**LPC 22:0**

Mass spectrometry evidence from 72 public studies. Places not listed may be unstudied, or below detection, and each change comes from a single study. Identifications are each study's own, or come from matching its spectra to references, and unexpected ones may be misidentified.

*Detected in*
  blood plasma (Homo sapiens) — 12 studies
  liver (Mus musculus) — 10 studies
  blood plasma (Mus musculus) — 8 studies
  blood serum (Homo sapiens) — 5 studies
  blood serum (Mus musculus) — 5 studies
  cerebral cortex (Mus musculus) — 4 studies
  feces (Mus musculus) — 3 studies
  sciatic nerve (Mus musculus) — 3 studies
  blood plasma (Rattus norvegicus) — 3 studies
  blood (Homo sapiens) — 2 studies
  brain (Mus musculus) — 2 studies
  ear skin (Mus musculus) — 2 studies
  kidney (Mus musculus) — 2 studies
  skeletal muscle (Mus musculus) — 2 studies
  basal ganglia (Mus musculus) — 2 studies
  cerebellum (Mus musculus) — 2 studies
  hippocampus (Mus musculus) — 2 studies
  hypothalamus (Mus musculus) — 2 studies
  medulla (Mus musculus) — 2 studies
  midbrain (Mus musculus) — 2 studies
  olfactory bulb (Mus musculus) — 2 studies
  pons (Mus musculus) — 2 studies
  thalamus (Mus musculus) — 2 studies
  blood plasma (Canis lupus familiaris) — 1 study
  skeletal muscle (Danio rerio) — 1 study
  whole body (Haemonchus contortus) — 1 study
  dried blood spots (Homo sapiens) — 1 study
  skeletal muscle (Homo sapiens) — 1 study
  muscle (Homo sapiens) — 1 study
  esophagus (Homo sapiens) — 1 study
  22Rv1 cells (Homo sapiens) — 1 study
  umbilical cord blood plasma (Homo sapiens) — 1 study
  cord blood plasma (Homo sapiens) — 1 study
  brain organoids (Homo sapiens) — 1 study
  stool (Homo sapiens) — 1 study
  MCF-7 cells (Homo sapiens) — 1 study
  brown adipose tissue (Mus musculus) — 1 study
  small intestine (Mus musculus) — 1 study
  dorsal root ganglion (Mus musculus) — 1 study
  heart (Mus musculus) — 1 study
  epididymal adipose tissue (Mus musculus) — 1 study
  lung airways (Mus musculus) — 1 study
  adipose tissue (Mus musculus) — 1 study
  lung (Mus musculus) — 1 study
  stomach contents (Mus musculus) — 1 study
  proximal small intestine contents (Mus musculus) — 1 study
  mid small intestine contents (Mus musculus) — 1 study
  distal small intestine contents (Mus musculus) — 1 study
  cecal contents (Mus musculus) — 1 study
  colon contents (Mus musculus) — 1 study
  liver tumor (Mus musculus) — 1 study
  bone marrow-derived macrophages (Mus musculus) — 1 study
  spleen (Myotis lucifugus) — 1 study
  spleen (Myotis lucifugus with Pseudogymnoascus destructans) — 1 study
  white adipose tissue (Myotis lucifugus) — 1 study
  supraspinatus muscle (Rattus norvegicus) — 1 study
  distal colon (Rattus norvegicus) — 1 study
  colon (Rattus norvegicus) — 1 study
  intestinal neoplasm (Rattus norvegicus) — 1 study
  blood serum (Rattus norvegicus) — 1 study
  hippocampus (Rattus norvegicus) — 1 study
  heart (Rattus norvegicus) — 1 study
  kidney (Rattus norvegicus) — 1 study
  lung (Rattus norvegicus) — 1 study
  liver (Rattus norvegicus) — 1 study
  cultured cells (Trypanosoma brucei brucei) — 1 study

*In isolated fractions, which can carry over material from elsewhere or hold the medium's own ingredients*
  skeletal muscle, mitochondria (Mus musculus) — 1 study
  kidney cortex, mitochondria (Rattus norvegicus) — 1 study

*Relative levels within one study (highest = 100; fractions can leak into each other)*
  Mus musculus: medulla 100, cerebellum 79, pons 73, thalamus 66, down to olfactory bulb 17

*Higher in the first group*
  pansteatitis vs healthy, in males — adipose tissue of wild-caught male Mozambique tilapia from Loskop Dam — 2.4× (n=9)
  high-fat diet vs chow diet, both with plain water — serum of adult male C57BL/6 mice — 2.8× (n=11)
  Spade vs wild type at 4 weeks — ear skin of mice at 4 weeks of age — 1.5× (n=3)
  Spade vs wild type at 8 weeks — ear skin of mice at 8 weeks of age — 2.1× (n=4)
  Spade vs wild type at 10 weeks — ear skin of mice at 10 weeks of age — 2.3× (n=3)
  esophageal adenocarcinoma vs healthy normal esophagus — esophageal biopsy tissue from patients — 1.6× (n=10)
  high-cellulose purified diet vs low-fiber purified diet, both with anti-PD-1 — feces of female C57BL/6J mice bearing subcutaneous tumors — 2.1× (n=6)
  infarct region 3 h after ischemia/reperfusion vs sham control — left ventricle heart tissue of mice — 2.5× (n=6)
  infarct region 24 h after ischemia/reperfusion vs sham control — left ventricle heart tissue of mice — 2.3× (n=6)
  infarct region 3 days after ischemia/reperfusion vs sham control — left ventricle heart tissue of mice — 1.6× (n=6)
  infarct region 7 days after ischemia/reperfusion vs sham control — left ventricle heart tissue of mice — 1.7× (n=6)

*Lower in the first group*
  metabolic syndrome (visit 1) vs control — blood plasma of adult humans — 1.9× (n=10)
  tetracosactide (25 weeks) vs before treatment — blood plasma of fasted adult Beagle dogs in the tetracosactide study — 1.7× (n=6)
  delivery vs first trimester — plasma of pregnant women — 1.5× (n=44)
  streptozotocin-induced diabetes (16 weeks) vs non-diabetic vehicle — blood plasma of adult male FVB/NJ mice — 2× (n=6)
  diabetes vs non-diabetic controls — serum from older men — 1.6× (n=5)
  deoxycholic acid in drinking water vs plain water, both on high-fat diet — serum of adult male C57BL/6 mice — 1.6× (n=11)
  LPS plus IFNγ vs untreated — bone marrow-derived macrophages from mice — 2.1× (n=4)
  PTEN and TP53 knockout vs wild type, both 4 months old — human iPSC-derived brain organoids — 3.5× (n=5)
  PTEN, TP53, CDKN2A and CDKN2B knockout vs wild type, both 4 months old — human iPSC-derived brain organoids — 2.6× (n=5)
  amoxicillin vs vehicle — luminal contents of the colon of C57BL/6 mice — 1.5× (n=5)
  MMV688279 (0.5 µM, 5 h) vs DMSO — cultured bloodstream-form Trypanosoma brucei brucei strain 427 cells — 2.1× (n=4)
  MMV688776 (0.5 µM, 5 h) vs DMSO — cultured bloodstream-form Trypanosoma brucei brucei strain 427 cells — 2.4× (n=3)
  MMV688796 (0.5 µM, 5 h) vs DMSO — cultured bloodstream-form Trypanosoma brucei brucei strain 427 cells — 2.1× (n=3)
  MMV688797 (0.5 µM, 5 h) vs DMSO — cultured bloodstream-form Trypanosoma brucei brucei strain 427 cells — 2.4× (n=4)
  MMV688958 (0.5 µM, 5 h) vs DMSO — cultured bloodstream-form Trypanosoma brucei brucei strain 427 cells — 2.2× (n=4)
  trans-fatty-acid vs cis-fatty-acid high-fat diet — liver of Ldlr-/- mice — 1.5× (n=10)

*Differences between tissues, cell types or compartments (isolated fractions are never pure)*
  cerebellum vs cerebral cortex — brain regions of 92-week-old wild-type C57BL/6N mice — 3× higher (n=16)